Rattus norvegicus Crybg3 (Crystallin beta-gamma domain containing 3)

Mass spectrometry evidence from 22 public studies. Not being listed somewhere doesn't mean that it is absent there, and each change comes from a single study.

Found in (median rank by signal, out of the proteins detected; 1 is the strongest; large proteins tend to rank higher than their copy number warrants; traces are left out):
- spermatids [#380 of 4200 (1 study)]
- spermatocytes [#380 of 4300 (1 study)]
- skeletal muscle [#800 of 3400 (1 study)]
- testis [#970 of 4400 (2 studies, 880 to 1100)]
- INS-1E cells [#1600 of 6300 (2 studies, 800 to 2400)]
- Sertoli cells [#1500 of 4400 (1 study)]
- heart [#1900 of 5500 (4 studies, 280 to 2600)]
- trigeminal ganglion [#2000 of 4800 (1 study)]
- spinal cord [#2600 of 6700 (2 studies, 1100 to 4000)]
- primitive heart tube [#3000 of 7100 (1 study)]
- heart left ventricle [#2200 of 3600 (2 studies, 1700 to 2700)]
- atrial cardiomyocytes [#2500 of 4400 (1 study)]
- left ventricle [#2900 of 5400 (1 study)]
- INS-1 cells [#2800 of 5000 (1 study)]
- right ventricle [#3000 of 5300 (1 study)]
- lung [#3700 of 7600 (2 studies, 3500 to 3900)]
- left atrium [#3200 of 5600 (1 study)]
- cardiomyocytes [#3200 of 5500 (1 study)]
- submandibular gland [#3000 of 4700 (1 study)]
- right atrium [#3400 of 5700 (1 study)]
- kidney [#3400 of 5100 (1 study)]
- heart primordium [#4800 of 7200 (1 study)]

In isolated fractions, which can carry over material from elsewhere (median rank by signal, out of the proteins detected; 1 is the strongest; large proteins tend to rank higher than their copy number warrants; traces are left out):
- INS-1E cells, cytoplasm [#1400 of 6800 (1 study)]

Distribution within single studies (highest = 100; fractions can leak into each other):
- skeletal muscle 100, testis 93, kidney 13, lung 12
- fractions of INS-1E cells: cytoplasm 100, whole 41, nucleus 7, membranes 6

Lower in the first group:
- neonatal rat ventricular myocytes in culture; Tbx18 transduction vs GFP transduction: 1.3-fold (n=5)

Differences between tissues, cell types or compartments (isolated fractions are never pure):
- Rattus norvegicus INS-1E cells; cytoplasm vs total lysate: 1.7-fold higher (n=3)
- Rattus norvegicus INS-1E cells; membrane fraction vs total lysate: 8.6-fold lower (n=3)
- Rattus norvegicus INS-1E cells; nucleus vs total lysate: 5.8-fold lower (n=3)
- Rattus norvegicus; leg muscle vs kidney: 8.5-fold higher (n=4)
- Rattus norvegicus; testis vs kidney: 7.5-fold higher (n=4)